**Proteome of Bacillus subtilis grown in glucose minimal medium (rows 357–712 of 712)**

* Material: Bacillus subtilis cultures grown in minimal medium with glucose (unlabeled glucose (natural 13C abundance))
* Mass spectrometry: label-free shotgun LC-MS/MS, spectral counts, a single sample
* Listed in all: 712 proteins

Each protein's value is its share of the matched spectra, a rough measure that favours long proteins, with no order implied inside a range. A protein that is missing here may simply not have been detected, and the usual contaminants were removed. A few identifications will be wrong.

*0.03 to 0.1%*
A0A0A1HAW8 (Sulfur carrier protein ThiS); A0A0C3JN60 (DinB-like domain-containing protein); A3FMH1 (2,3-dihydro-2,3-dihydroxybenzoate dehydrogenase); accB (Acetyl-CoA carboxylase biotin carboxyl carrier protein) [A0AC61ZYU5]; ampS (Aminopeptidase) [A0AC62A2R2]; apt (Adenine phosphoribosyltransferase) [A0A164Z805]; argH (Argininosuccinate lyase) [A0A8I1WC27]; argJ (Arginine biosynthesis bifunctional protein ArgJ) [A0AAX3RJS9]; atpC (ATP synthase epsilon chain) [A0A086DL98]; B4122_0086 (SRPBCC domain-containing protein) [A0A162SFI2]; B4122_0298 (Alpha/beta hydrolase) [A0A165B9T8]; B4122_0375 (Sporulation-control) [A0AAP1H9S1]; B4122_0427 (Adenosylmethionine-8-amino-7-oxononanoate aminotransferase) [A0A165B3G5]; B4122_0511 (Catalase) [A0AAP1H9U2]; B4122_0542 (Broad substrate specificity phosphatase) [A0AAP1E4Y8]; B4122_0729 (Cystathionine gamma-synthase O-acetylhomoserine sulfhydrylase) [A0AAP1EFZ1]; B4122_0855 (Anti-sigma factor antagonist) [A0AAP1E7B9]; B4122_0916 (Aldo/keto reductase family oxidoreductase) [A0A165AZJ0]; B4122_0918 (Antibiotic biosynthesis monooxygenase) [A0A165AZJ5]; B4122_1048 (Amidohydrolase) [A0A165B1D0]; B4122_1071 (DUF4352 domain-containing protein) [A0A063XIC4]; B4122_1325 (Transcriptional regulatory protein WalR) [A0A063XIB6]; B4122_1788 (DUF4097 domain-containing protein) [A0AAP1H8R2]; B4122_2057 (Conserved virulence factor C family protein) [A0A165AEY5]; B4122_2244 (ADP-ribose pyrophosphatase) [A0AAP1H879]; B4122_2246 (Aldo/keto reductase) [A0A162U1F4].
B4122_2312 (NADH-dependent flavin oxidoreductase) [A0AAP1E281]; B4122_2553 (Glutathione-regulated potassium-efflux system ancillary protein KefF) [A0AAP1E616]; B4122_2686 (Flagellar motor switch protein FliN) [A0AAP1H7V6]; B4122_2818 (YdjO) [A0AAP2M1P6]; B4122_3387 (Methyl-accepting chemotaxis protein) [A0AAP1E8D5]; B4122_3516 (Aspartokinase) [A0A0K6K2I5]; B4122_3956 (Preprotein translocase subunit YajC) [A0A0A0YK68]; B4122_4518 (Deoxyribonuclease YcfH) [A0AAP1E3D9]; bcd (Leucine dehydrogenase) [A0A063X8N1]; bioB (Biotin synthase) [A0A0D1L539]; ccpA (Catabolite control protein A) [A0AAP2LXV2]; cggR (Central glycolytic s regulator) [A0A063XCL0]; cmk (Cytidylate kinase) [A0A0D1JG21]; comN (Post-transcriptional regulator) [A0A0A0YG68]; crh (Catabolite repression HPr-like protein Crh) [A0A063XEQ3]; cymR (Cysteine metabolism transcriptional regulator CymR) [A0A0D1L3Y8]; cysS (Cysteine--tRNA ligase) [A0AC62A172]; darA (Cyclic di-AMP receptor DarA) [A0AC61YY20]; ddl (D-alanine--D-alanine ligase) [A0A0D1KX73]; def (Peptide deformylase) [A0A063XCY3]; deoC (Deoxyribose-phosphate aldolase) [A0A0D1JC40]; dhaS (Aldehyde dehydrogenase) [A0A0G4C9G5]; dhbC (Isochorismate synthase DhbC) [A0AC61ZZZ9]; ezrA (Septation ring formation regulator EzrA) [A0A164ZPN3]; flaG (Flagellar protein FlaG) [A0A8I1WET5]; fldN (Flavodoxin) [A0AAQ3IEG4].
fliF (Flagellar M-ring protein) [A0AAP2M046]; fliL (Flagellar protein FliL) [A0A063XH55]; folB (Dihydroneopterin aldolase) [A0AC61YYS1]; folD (Bifunctional protein FolD) [A0A063XA74]; frvX (Endo-1,4-beta-glucanase) [A0A063XA52]; ftsA (Cell division protein FtsA) [A0A0C3LA38]; ftsE (Cell division ATP-binding protein FtsE) [A0AAQ3IIK7]; ftsY (Signal recognition particle receptor FtsY) [A0A0D1L9U1]; fur (Ferric iron uptake transcriptional regulator) [A0AC61YV23]; gabD (Aldehyde dehydrogenase) [A0A162UMU6]; gatC (Aspartyl/glutamyl-tRNA(Asn/Gln) amidotransferase subunit C) [A0A063XG67]; glmS (Glutamine--fructose-6-phosphate aminotransferase [isomerizing]) [W6APH4]; glmU (Bifunctional protein GlmU) [A0A164YQK0]; glyS (Glycine--tRNA ligase beta subunit) [A0A8I1WA55]; gpsB (Cell cycle protein GpsB) [A0A063XCH5]; gyrB (DNA gyrase subunit B) [A0A0C3HZ18]; hemA (Glutamyl-tRNA reductase) [A0A164WWY7]; hemH (Ferrochelatase) [A0AC61YWT3]; hemQ (Coproheme decarboxylase) [A0AAQ3ERS7]; hinT (HIT family protein) [A0A063XGE5]; hisB (Imidazoleglycerol-phosphate dehydratase) [A0A063X808]; hisF (Imidazole glycerol phosphate synthase subunit HisF) [A0AAQ3ESY6]; hmoA (Antibiotic biosynthesis monooxygenase domain-containing protein) [A0A165A859]; hslO (33 kDa chaperonin) [A0A063X9K8]; hslR (RQC P-site tRNA stabilizing factor) [A0A063XD13]; htpG (Chaperone protein HtpG) [A0A164Z4F6].
I0B4C5 (Protein RecA); ileS (Isoleucine--tRNA ligase) [A0AAX3RIR9]; ilvA (L-threonine dehydratase) [A0A0A0YFD8]; ilvN (Acetolactate synthase small subunit) [A0A063XIY2]; infA (Translation initiation factor IF-1) [A0A063XCG0]; infC (Translation initiation factor IF-3) [A0A410YV29]; ispE (4-diphosphocytidyl-2-C-methyl-D-erythritol kinase) [A0A063X9M8]; J5227_03510 (DUF948 domain-containing protein) [A0A1A0FPA2]; J5227_04845 (Iron-hydroxamate ABC transporter substrate-binding protein) [A0A8I1WB92]; J5227_05375 (Fumarylacetoacetate hydrolase family protein) [A0A8I1WER4]; J5227_05645 (ASCH domain-containing protein) [A0A8I1WBM6]; J5227_09200 (YpbS family protein) [A0A162SBC9]; J5227_11535 (Flavodoxin) [A0A8I1WGX4]; J5227_20810 (Insulinase family protein) [A0A8I2B9D0]; leuC (3-isopropylmalate dehydratase large subunit) [A0AAP2PWP1]; leuS (Leucine--tRNA ligase) [A0A8I1WLL3]; lplJ (lipoate--protein ligase) [A0A0C3JYM5]; maeB (NADP-dependent malic enzyme) [A0A0C3GRG4]; map (Methionine aminopeptidase) [A0AAP2LZ15]; metC (Cystathionine beta-lyase) [A0AC62A397]; metG (Methionine--tRNA ligase) [A0AC62A1C0]; mgfK (Gluconeogenesis morphogenetic factor) [A0AC62A3M0]; msrC (GAF domain-containing protein) [A0AC61ZZL7]; murA (UDP-N-acetylglucosamine 1-carboxyvinyltransferase) [A0A164YEY9]; murB (UDP-N-acetylenolpyruvoylglucosamine reductase) [A0A164SID2]; murC (UDP-N-acetylmuramate--L-alanine ligase) [A0A8I1WE04].
ndk (Nucleoside-diphosphate kinase) [A0AC61YVY1]; nrnA (3,5-bisphosphate nucleotidase) [A0A0D1JLE4]; nucF (Acid sugar phosphatase) [A0A0D1KQJ0]; nusG (Transcription termination/antitermination protein NusG) [A0A0E1HZ47]; O52949 (Uncharacterized protein); ohrB (Organic hydroperoxide resistance protein) [A0A063XBI7]; oppA (Peptide ABC transporter substrate-binding protein) [A0AAX3RLM1]; oppF (Oligopeptide ABC transporter ATP-binding protein OppF) [A0A165B621]; P5633_05905 (Immunity 70 family protein) [A0A0D1J0W7]; P5658_05860 (2-hydroxymuconate tautomerase) [A0AC61YYG8]; papB (Di/tri-peptidase) [A0A8I1WGV2]; pcrB (Heptaprenylglyceryl phosphate synthase) [A0A0C3KDZ4]; pdxT (Pyridoxal 5'-phosphate synthase subunit PdxT) [A0AAX3RPM0]; pepA (Probable cytosol aminopeptidase) [A0AAQ3IKP6]; pncB (Nicotinate phosphoribosyltransferase) [A0AC62A039]; prfB (Peptide chain release factor 2) [A0AC62A0A5]; proS (Proline--tRNA ligase) [A0A0D1L9Y0]; pspA (PspA/IM30 family protein) [A0AAQ3EZL6]; pupG (Purine nucleoside phosphorylase) [A0AAP2M218]; purC (Phosphoribosylaminoimidazole-succinocarboxamide synthase) [A0A0D1KWK1]; purF (Amidophosphoribosyltransferase) [A0A063XB00]; purM (Phosphoribosylformylglycinamidine cyclo-ligase) [A0AAP2M0Z8]; purQ (Phosphoribosylformylglycinamidine synthase subunit PurQ) [A0AAQ3EQ93]; purT (Formate-dependent phosphoribosylglycinamide formyltransferase) [A0AAX3RQW0]; pyrG (CTP synthase) [A0A063XHM2]; rapZ (P-loop-containing kinase) [A0A063XHV3].
ricA (Master regulator for biofilm formation) [A0A063XBH1]; rnpZA (DNA-directed RNA polymerase subunit epsilon) [A0A063XGL2]; rny (Ribonuclease Y) [A0A063XGV4]; rok (Transcriptional regulator Rok) [A0AC61YWC9]; rplP (Large ribosomal subunit protein uL16) [A0A063XB41]; rplU (Large ribosomal subunit protein bL21) [A0A063XIS2]; rplY (Large ribosomal subunit protein bL25) [A0A063X7X7]; rpmD (Large ribosomal subunit protein uL30) [F5HRU6]; rpoE (Probable DNA-directed RNA polymerase subunit delta) [A0A0D1KIU7]; rpoZ (DNA-directed RNA polymerase subunit omega) [A0AC62A3C2]; rpsI (Small ribosomal subunit protein uS9) [A0A063XCS1]; rpsQ (Small ribosomal subunit protein uS17) [A0A063XCK9]; rpsT (Small ribosomal subunit protein bS20) [A0A086DNG8]; rpsU (Small ribosomal subunit protein bS21) [A0A063XDZ7]; rsbW (Serine-protein kinase RsbW) [A0A063XCD6]; salA (Iron-sulfur cluster carrier protein) [A0A0D1L3R6]; SC09_Contig17orf00541 (Phosphoserine phosphatase) [A0A0D1IVE6]; SC09_Contig19orf00486 (Thiamine/molybdopterin biosynthesis ThiF/MoeB-like protein) [A0A0D1JHV8]; SC09_Contig19orf00846 (Methyl-accepting chemotaxis protein) [A0A0D1KU94]; SC09_Contig28orf00044 (Immunity protein WapI) [A0A0D1ILB6]; SC09_contig4orf00647 (Cytokinin riboside 5'-monophosphate phosphoribohydrolase) [A0A085C4F7]; SC09_contig4orf01130 (NADPH-dependent reductase BacG) [A0A0D1J1P2]; sdpC (Killing factor SdpC) [A0A085C471]; sepF (Cell division protein SepF) [A0A0D1IT71]; soj (Sporulation initiation inhibitor protein Soj) [A0AAQ3EK09]; speB (Agmatinase) [A0A8I2BAS5].
spo0F (Sporulation initiation phosphotransferase (Spo0F)) [A0A0A0YPY1]; spoVS (Stage V sporulation protein) [A0A063XDA3]; ssbA (Single-stranded DNA-binding protein) [A0A063XE16]; thiE (Thiamine-phosphate synthase) [A0AAP1DWI9]; trpS (Tryptophan--tRNA ligase) [A0A0C3JLK4]; xpt (Xanthine phosphoribosyltransferase) [A0AAP2M4F6]; ycnE (Antibiotic biosynthesis monooxygenase) [A0A063XGN2]; yeeI (Probable transcriptional regulatory protein P5633_20575) [A0A0C3LP21]; yfkK (UPF0435 protein B4122_2980) [A0A0C3JHW8]; yfkM (General stress protein 18) [A0AAX3RMH1]; yfkN (Multifunctional 2',3'-cyclic-nucleotide 2'-phosphodiesterase/3'-nucleotidase/5'-nucleotidase) [A0AAQ3EKY7]; yfmC (Fe(3+)-citrate ABC transporter substrate-binding protein YfmC) [A0A165A8S2]; yhbY (RNA-binding protein) [A0A085C7U1]; yhdA (FMN-dependent NADPH-azoreductase) [A0AAQ3EST2]; yhfK (SDR family oxidoreductase) [A0AC62A2S6]; yitW (Metal-sulfur cluster assembly factor) [A0AAP2PX51]; yjbR (glycine oxidase) [A0A0A1MD13]; yjcS (Antibiotic biosynthesis monooxygenase) [A0A8I1WKQ2]; ykaA (DUF47 domain-containing protein) [A0A063XAD6]; yktA (UPF0223 protein QL281_20500) [A0AAP2PYK3]; ykvS (YkvS family protein) [A0A063XDG2]; ylmA (ABC transporter ATP-binding protein) [A0AC62A3V9]; ylxF (Flagellar protein FlbB) [A0A063XH52]; ymaH (Hfq homologue) [K8FID6]; ypwA (Carboxypeptidase) [A0AC61ZYR2]; yqcF (Type VII secretion system immunity protein YqcF) [A0AAQ3EWJ2].
yrzB (UPF0473 protein B4122_3993) [A0A063XJ14]; yrzL (UPF0297 protein B4122_3991) [A0A063XI85]; ytiB (carbonic anhydrase) [A0A0C3LF98]; yugG (AsnC/Lrp family transcriptional regulator) [A0A063X6V9]; yugI (General stress protein 13) [A0A162QK59]; yutE (DUF86 domain-containing protein) [A0A0D1KGX8]; yvcT (D-glycerate dehydrogenase) [A0AAQ3ETW7].

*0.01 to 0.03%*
A0A0D1L201 (Short chain dehydrogenase); A0A8I1WF17 (NADP-dependent oxidoreductase); A0AAP1DZZ9 (Iron binding protein from the HesBIscASufA family); A0AAP1E569 (Fructokinase); abhA (Transcriptional regulator AbhA) [A0A063XG90]; acpK (Acyl carrier protein) [U5U6N4]; alaS (Alanine--tRNA ligase) [A0AAQ3IF47]; argC (N-acetyl-gamma-glutamyl-phosphate reductase) [A0AAQ3EP95]; B4122_0073 (dUTP diphosphatase) [A0AAP1E977]; B4122_1580 (Serine protease DegP/HtrA do-like protein) [A0AAP1H8Y7]; B4122_1654 (Aliphatic amidase amiE) [A0AAP1H912]; B4122_1758 (Thioredoxin reductase) [A0AAP1H8Q2]; B4122_1811 (Flagellar secretion chaperone FliS) [A0AAP1ED85]; B4122_1872 (Hydrolase haloacid dehalogenase-like family) [A0AAP1EBK7]; B4122_1934 (DUF2584 domain-containing protein) [A0A063XCB3]; B4122_2096 (PTS system glucose-specific IIA component) [A0AAP1H858]; B4122_2355 (HTH-type transcriptional regulator SinR) [A0A086W106]; B4122_2460 (Methyltransferase) [A0AAP1E1M0]; B4122_2641 (Aspartokinase) [A0AAP1H7T7]; B4122_3060 (PH domain-containing protein) [A0AAP1H706]; B4122_3182 (Methionine ABC transporter ATP-binding protein) [A0AAP1H7A2]; B4122_3309 (23-dihydroxybenzoate-AMP ligase (Bacillibactin) siderophore) [A0AAP1E6I9]; B4122_3311 (Bacillibactin synthetase component F) [A0AAP1E9Z9]; B4122_3323 (Oxidoreductase short-chain dehydrogenase/reductase family) [A0AAP1E054]; B4122_3365 (cysteine-S-conjugate beta-lyase) [A0AAP1E3H0]; B4122_3475 (Peptidyl-prolyl cis-trans isomerase) [A0A085CB92]; B4122_3642 (Histidinol-phosphatase) [A0AAP1E2J9].
B4122_3979 (Tetratricopeptide repeat (TPR) family protein) [A0A0D1JKK0]; B4122_4542 (N-acetyltransferase domain-containing protein) [A0AAP2M1W9]; B4122_4882 (Alanine-anticapsin ligase BacD) [A0AAP1DWF2]; B4U62_22515 (Actin-like protein N-terminal domain-containing protein) [O52947]; bdbD (Disulfide bond formation protein BdbD) [A0A063XHJ9]; bfmBB (Dihydrolipoamide acetyltransferase component of pyruvate dehydrogenase complex) [A0A8I1WBP2]; comA (ComA respons regulator) [Q7DIK8]; cysK (Cysteine synthase) [A0A8I1WAU6]; dapX (Aminotransferase) [A0A0D1KUA1]; dltC (D-alanyl carrier protein) [A0A8I2BAD4]; dnaJ (Chaperone protein DnaJ) [A0A085C7S1]; dppA (D-alanyl-aminopeptidase) [A0A0C3JZ21]; dppE (Dipeptide ABC transporter substrate-binding protein DppE) [A0AC62A3V0]; dps (Dps family protein) [A0AAQ3IFY9]; eno (Enolase) [P0A6Q1] from Escherichia coli; estA (Carboxylesterase) [A0A063XGD6]; feuA (Iron ABC transporter substrate-binding protein FeuA) [A0AAQ3EMI9]; ffoR (Ferredoxin--NADP reductase) [A0AAX3RNX1]; flhP (Flagellar hook-basal body complex protein FlhP) [A0AC61Z7P4]; fmt (Methionyl-tRNA formyltransferase) [A0A162TXQ6]; folK (2-amino-4-hydroxy-6-hydroxymethyldihydropteridine diphosphokinase) [A0AAX3RR68]; frlB (Fructosamine deglycase) [A0A0C3M0V0]; fruA (PTS system fructose-specific IIBC component) [Q8XE91] from Escherichia coli; glcK (Glucose kinase GlcK) [A0AC61ZYZ4]; gmk (Guanylate kinase) [A0AC61Z2P5]; gpsA (Glycerol-3-phosphate dehydrogenase) [A0A085C709]; groEL (Chaperonin GroEL) [P0A6F7] from Escherichia coli.
grp1 (Grp1) [Q93QC7]; hemE (Uroporphyrinogen decarboxylase) [A0AC62A295]; hisD (Histidinol dehydrogenase) [A0AAQ3IIJ0]; hisH (Imidazole glycerol phosphate synthase subunit HisH) [A0A0D1KHZ1]; hisZ (ATP phosphoribosyltransferase regulatory subunit) [A0A8I2B4G3]; hmoB (Heme-degrading oxygenase HmoB) [A0AC61YXJ5]; htrB (HtrA-like serine protease) [A0A0D1I9G3]; icd (Isocitrate dehydrogenase) [Q8X722] from Escherichia coli; J5227_01095 (YqzD) [A0A063XD02]; J5227_05585 (ABC transporter substrate-binding protein) [A0A164SYI0]; J5227_11045 (Energy-coupling factor ABC transporter ATP-binding protein) [A0A8I1WEM6]; J5227_12915 (DAK2 domain-containing protein) [A0A8I2B5Y1]; ktrC (Ktr system potassium transporter KtrC) [A0A063XCX7]; lexA (LexA repressor) [A0A063XAX5]; lytD (Beta-N-acetylglucosaminidase LytD) [A0AAX3RQR7]; mcsB (Protein-arginine kinase) [A0A063X666]; metA (Probable acyltransferase) [D7REL8]; mgsA (Methylglyoxal synthase) [A0A162TZT9]; mhqA (Ring-cleaving dioxygenase) [A0AC62A2I0]; mleA (NAD-dependent malic enzyme) [A0AAP2M2J5]; mmuM (S-methylmethionine:homocysteine methyltransferase) [A0A8I2BA15]; mnmA (tRNA-specific 2-thiouridylase MnmA) [A0A063XI79]; mnmE (tRNA uridine-5-carboxymethylaminomethyl(34) synthesis GTPase MnmE) [A0AC62A118]; mntR (HTH-type transcriptional regulator MntR) [A0A063XBN6]; motA (Flagellar motor rotation protein MotA) [A0A0G2YRH3]; murE (UDP-N-acetylmuramoyl-L-alanyl-D-glutamate--2,6-diaminopimelate ligase) [A0AAX3RNT8]; nadK (NAD kinase) [A0AAP1E736].
nagA (N-acetylglucosamine-6-phosphate deacetylase) [A0A8I1WBU2]; nrdF (Ribonucleoside-diphosphate reductase subunit beta) [A0A0D1ITT4]; nrdR (Transcriptional repressor NrdR) [A0A063XC08]; oppD (Oligopeptide ABC transporter ATP-binding protein OppD) [A0AAQ3EPG7]; opuAC (Glycine betaine ABC transporter glycine betaine-binding lipoprotein) [A0A0D1INX0]; P5658_13495 (Sporulation histidine kinase inhibitor Sda) [A0AC61YUR1]; pgdS (Poly-gamma-glutamic acid depolymerase) [A0A0D5W3E5]; ppsR (Putative pyruvate, phosphate dikinase regulatory protein) [A0A063X7Q1]; purN (Phosphoribosylglycinamide formyltransferase) [A0A0D1L4F0]; pyrD (Dihydroorotate dehydrogenase) [A0A165ADE9]; pyrE (Orotate phosphoribosyltransferase) [A0A8I1WHJ1]; pyrH (Uridylate kinase) [A0A063XHX7]; qcrA (Menaquinol:cytochrome c reductase iron-sulfur subunit) [A3F3A7]; qoxA (Cytochrome aa3 quinol oxidase subunit II) [A0AC61Z6R1]; rdgB (dITP/XTP pyrophosphatase) [A0A8I1WDJ5]; resD (DNA-binding response regulator ResD) [A0A0D1IQ12]; rho (Transcription termination factor Rho) [A0A063XET8]; rocD (Ornithine aminotransferase) [A0AAP1HA74]; rodZ (Cell shape determination protein RodZ) [A0A8I1WHD9]; rpiB (Ribose 5-phosphate isomerase B) [A0AC62A0I6]; rplK (Large ribosomal subunit protein uL11) [P0A7J9] from Escherichia coli; rpmG (Large ribosomal subunit protein bL33) [A0A063X7V5]; rpmI (Large ribosomal subunit protein bL35) [A0A063XFQ7]; rpsB (Small ribosomal subunit protein uS2) [P0A7V2] from Escherichia coli; rpsL (Small ribosomal subunit protein uS12) [A0A063XCJ2]; rpsR (Small ribosomal subunit protein bS18) [A0A3A5I3T1]; rpsS (Small ribosomal subunit protein uS19) [P0A7U5] from Escherichia coli.
rsgA (Small ribosomal subunit biogenesis GTPase RsgA) [A0A0D1KV32]; samT (Bifunctional homocysteine S-methyltransferase/methylenetetrahydrofolate reductase) [A0AC62A280]; SC09_Contig17orf00641 (YtxH domain-containing protein) [A0A0D1IVL0]; SC09_Contig19orf00275 (M42 family metallopeptidase) [A0A0D1L0M5]; SC09_Contig19orf01162 (Flagellar assembly protein FliH) [A0A0D1KV67]; SC09_Contig24orf00357 (Prephenate dehydrogenase) [A0A0D1KQZ5]; SC09_Contig25orf00505 (Dehydrogenase) [A0A0D1JE59]; SC09_Contig25orf00767 (Aspartokinase) [A0A0D1INM9]; SC09_contig4orf00529 (Uncharacterized protein) [A0A0D1KR78]; sdaAA (L-serine dehydratase) [A0A063XH26]; sigB (RNA polymerase sigma factor SigB) [A0A063XHI4]; spo0J (Stage 0 sporulation protein Spo0J) [A0A085C673]; sufS (Cysteine desulfurase) [A0AAX3RQ34]; suhB (inositol-phosphate phosphatase) [A0AAP2PYY7]; sunI (Sublancin immunity protein SunI) [A0AAQ3ERF1]; swrD (Flagellar protein FlbD) [A0A0C3KEW1]; tagV (Cell envelope-associated transcriptional attenuator LytR-CpsA-Psr subfamily F2) [A0A165APW2]; tenI (Thiamin-phosphate pyrophosphorylase) [A0AAP2M1J3]; tgt (Queuine tRNA-ribosyltransferase) [A0A0D1JKM7]; thiU (HMP/thiamine ABC transporter substrate-binding protein ThiU) [A0AAX3RHY5]; typA (Translational GTPase TypA) [A0AC62A2S1]; valS (Valine--tRNA ligase) [A0AAP2M0K1]; xseB (Exodeoxyribonuclease 7 small subunit) [A0A080U859]; yabR (RNA binding protein contains ribosomal protein S1 domain) [A0A063XDD0]; ybeY (Endoribonuclease YbeY) [A0AAP1E5J2]; ybfQ (tRNA uridine(34) hydroxylase) [A0A085C2G3]; ydjI (SPFH domain-containing protein) [A0A0D1KNW6].
yeaC (AAA family ATPase) [A0AC62A1X3]; yezG (TIGR01741 family protein) [A0AAQ3EVQ4]; yfhH (YfhH family protein) [A0AC61YX10]; yfjT (SE1561 family protein) [A0A063XHD3]; yflK (MOSC domain-containing protein) [A0AAP2PX11]; yhaM (3'-5' exoribonuclease YhaM) [A0AAQ3IDM9]; yhfP (Acryloyl-CoA reductase) [A0A0A0YBJ6]; yihA (Probable GTP-binding protein EngB) [A0A063XEZ9]; yitU (5-amino-6-(5-phospho-D-ribitylamino)uracil phosphatase YitU) [A0A0D1JHN5]; yjbL (UPF0738 protein B4122_0697) [A0A063XBU5]; yjoA (DinB family protein) [A0A0D1JI23]; ykpA (ABC efflux transporter ATP-binding protein) [A0A085CB55]; ykrA (Cof-type HAD-IIB family hydrolase) [A0AAQ3EMT1]; ylbA (YugN family protein) [A0AAP2M4D3]; yobK (Type VII secretion system immunity protein YobK) [A0A0D1JFJ6]; yopS (Helix-turn-helix transcriptional regulator) [A0AAP1EAX3]; yozC (DUF6501 family protein) [A0A085C6J2]; yozO (PH domain-containing protein) [A0A063XFS7]; yqgV (ExtraCellular Mutant Ecm15p) [A0A063XCN1]; yqzL (YqzL family protein) [A0A080U3R3]; yraH (VOC family protein) [A0AAP2M0Q7]; ysmB (MarR family transcriptional regulator) [A0A063XIX9]; ytxJ (Bacillithiol system redox-active protein YtxJ) [A0AAP2LY05]; ytzB (PepSY domain-containing protein) [A0A0D1JLK5]; yutJ (NAD(P)/FAD-dependent oxidoreductase) [A0A0C3LP38]; yuzD (YuzD family protein) [A0AAQ3IFL9]; yvcA (Lipoprotein YvcA) [A0AAP2LYH0].
yviE (DUF6470 family protein) [A0A0D1IA50]; yvrD (SDR family NAD(P)-dependent oxidoreductase) [A0AC62A050]; yvyF (TIGR03826 family flagellar region protein) [A0AAX3RPH5]; ywhD (YwhD family protein) [A0A0C3K6S8]; ywkD (VOC family protein) [A0AAQ3IGB4].